# Peroxidase mlt-7 (mlt-7) in Caenorhabditis elegans [Q23490]

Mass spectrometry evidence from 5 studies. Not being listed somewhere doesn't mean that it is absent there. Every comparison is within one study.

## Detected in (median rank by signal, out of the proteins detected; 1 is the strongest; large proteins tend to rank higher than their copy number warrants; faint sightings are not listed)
- young adult [no. 3100 of 5200 (2 studies, 3000 to 3200)]
- whole body [no. 3400 of 5300 (1 study)]
- whole animal [no. 3700 of 5500 (2 studies, 3500 to 4000)]
- L4 larva [no. 4100 of 6000 (1 study)]

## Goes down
- 1-day-old adult Caenorhabditis elegans wild-type worms | cisplatin (300 ug/ml, 6 h) vs untreated | 1.4x (n=4)
- 1-day-old adult Caenorhabditis elegans sek-1 mutant worms | cisplatin (300 ug/ml, 6 h) vs untreated, in sek-1 mutants | 1.3x (n=4)